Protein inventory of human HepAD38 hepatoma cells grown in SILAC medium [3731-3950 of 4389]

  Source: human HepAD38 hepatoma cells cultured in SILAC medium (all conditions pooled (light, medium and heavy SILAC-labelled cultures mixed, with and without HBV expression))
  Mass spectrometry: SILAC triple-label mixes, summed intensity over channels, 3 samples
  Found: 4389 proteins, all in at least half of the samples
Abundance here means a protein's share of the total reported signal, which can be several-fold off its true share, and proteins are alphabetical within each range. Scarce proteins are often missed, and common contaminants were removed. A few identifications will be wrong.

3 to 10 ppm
gene	accession
ABCC6	O95255
ADCY9	O60503
ADSS1	Q8N142
AGPAT5	Q9NUQ2
AGPS	O00116
AKAP17A	Q02040
ALDH1L2	Q3SY69
AMDHD1	Q96NU7
ANKZF1	Q9H8Y5
ANLN	Q9NQW6
AP1S2	P56377
APLP2	Q06481
APOO	Q9BUR5
APOOL	Q6UXV4
ARFGEF3	Q5TH69
ARHGEF12	Q9NZN5
ARL2BP	Q9Y2Y0
ARL5B/ARL5A	Q96KC2
ATF2/ATF7	P15336
ATG7	O95352
ATP11A	P98196
BCAR1	P56945
BNIP3	Q12983
BRK1	Q8WUW1
C8orf82	Q6P1X6
CANT1	Q8WVQ1
CAPG	P40121
CAPN7	Q9Y6W3
CCDC93	Q567U6
CCNH	P51946
CHD1	O14646
CLASP2	O75122
CLN5	O75503
CLPTM1L	Q96KA5
COMMD3	Q9UBI1
COMMD8	Q9NX08
COQ6	Q9Y2Z9
COTL1	Q14019
CPLX2	Q6PUV4
CRBN	Q96SW2
CREB1	P16220
CXXC1	Q9P0U4
CYSTM1	Q9H1C7
DAXX	Q9UER7
DBR1	Q9UK59
DLGAP4	Q9Y2H0
DNAJC16	Q9Y2G8
DPH5	Q9H2P9
DPY30	Q9C005
DTNA	Q9Y4J8
EIF1AD	Q8N9N8
ELOA	Q14241
ENDOD1	O94919
ENDOG	Q14249
ENPP3	O14638
ERC1	Q8IUD2
ERGIC3	Q9Y282
EXD2	Q9NVH0
EXOC6B	Q9Y2D4
EYA3	Q99504
FAM114A2	Q9NRY5
FBXL18	Q96ME1
FIBP	O43427
GABPA	Q06546
GALT	P07902
GCA	P28676
GGA1	Q9UJY5
GGPS1	O95749
GLTP	Q9NZD2
GNAQ	P50148
GNAZ	P19086
GNG4	P50150
GPN1	Q9HCN4
GPX7	Q96SL4
GSDMD	P57764
H2AX	P16104
HELLS	Q9NRZ9
HINT3	Q9NQE9
HMG20A	Q9NP66
HOOK1	Q9UJC3
ICMT	O60725
IFI35	P80217
INTS11	Q5TA45
INTS15	Q96N11
INTS4	Q96HW7
JPT2	Q9H910
KDM3B	Q7LBC6
KIAA0319L	Q8IZA0
KIF21A	Q7Z4S6
LIN7A	O14910
LMBRD1	Q9NUN5
LPCAT2	Q7L5N7
LRIF1	Q5T3J3
LZTFL1	Q9NQ48
MAGED1	Q9Y5V3
MAP4K3	Q8IVH8
MCUR1	Q96AQ8
MED4	Q9NPJ6
MPHOSPH6	Q99547
MPZL1	O95297
MRPL52	Q86TS9
MSRA	Q9UJ68
MTM1	Q13496
MYL6B	P14649
MYO5B	Q9ULV0
NCBP2AS2	Q69YL0
NCBP3	Q53F19
NFKB2	Q00653
NFYC	Q13952
NHLRC3	Q5JS37
NINJ1	Q92982
NOL8	Q76FK4
NOM1	Q5C9Z4
NT5DC3	Q86UY8
NTHL1	P78549
NUFIP2	Q7Z417
ODR4	Q5SWX8
OSTC	Q9NRP0
OTUD7B	Q6GQQ9
OXNAD1	Q96HP4
PARD6B	Q9BYG5
PARL	Q9H300
PARP2	Q9UGN5
PDAP1	Q13442
PEX13	Q92968
PEX16	Q9Y5Y5
PHC2	Q8IXK0
PHF8	Q9UPP1
PHKG2	P15735
PIK3R4	Q99570
PKD1	P98161
PLGRKT	Q9HBL7
POGLUT1	Q8NBL1
POLD2	P49005
POLR1B	Q9H9Y6
POLR3B	Q9NW08
PON3	Q15166
PPFIA1	Q13136
PPP1R2/PPP1R2B	P41236
PREPL	Q4J6C6
PRIM1	P49642
PSMB9	P28065
PSMG2	Q969U7
PSMG3	Q9BT73
PUDP	Q08623
RABEP2	Q9H5N1
RABEPK	Q7Z6M1
RABL3	Q5HYI8
RAP2A	P10114
RBKS	Q9H477
RBM42	Q9BTD8
RBM45	Q8IUH3
RELCH	Q9P260
RHOT1	Q8IXI2
RING1	Q06587
RNF2	Q99496
RNF214	Q8ND24
RP2	O75695
RPA3	P35244
RRAGA/RRAGB	Q7L523
RRAS	P10301
RUFY1	Q96T51
S100A16	Q96FQ6
SCFD2	Q8WU76
SDC2	P34741
SDE2	Q6IQ49
SEC23B	Q15437
SELENOF	O60613
SH3BP4	Q9P0V3
SLC12A7	Q9Y666
SLC26A6	Q9BXS9
SLC37A4	O43826
SLC6A14	Q9UN76
SMC5	Q8IY18
SMNDC1	O75940
SP3	Q02447
SPRYD7	Q5W111
SRA1	Q9HD15
SRSF4	Q08170
STAP2	Q9UGK3
STAT2	P52630
STK24	Q9Y6E0
STK26	Q9P289
STRN	O43815
STX16	O14662
STXBP6	Q8NFX7
SUGCT	Q9HAC7
TAF6	P49848
TAOK1/TAOK3/TAOK2	Q7L7X3
TARBP1	Q13395
TCIRG1	Q13488
TELO2	Q9Y4R8
TFCP2	Q12800
TGFBI	Q15582
THADA	Q6YHU6
THG1L	Q9NWX6
THNSL1	Q8IYQ7
TLN2	Q9Y4G6
TMEM177	Q53S58
TMPPE	Q6ZT21
TRIM15	Q9C019
TRRAP	Q9Y4A5
TRUB1	Q8WWH5
TSPAN6	O43657
TXLNG	Q9NUQ3
UBE2R2	Q712K3
UBIAD1	Q9Y5Z9
UBL4A	P11441
UBR2	Q8IWV8
UCK2	Q9BZX2
USE1	Q9NZ43
VAMP7	P51809
VKORC1L1	Q8N0U8
VPS11	Q9H270
WDHD1	O75717
WDR4	P57081
XPC	Q01831
YJU2	Q9BW85
ZHX2	Q9Y6X8
ZNF512B	Q96KM6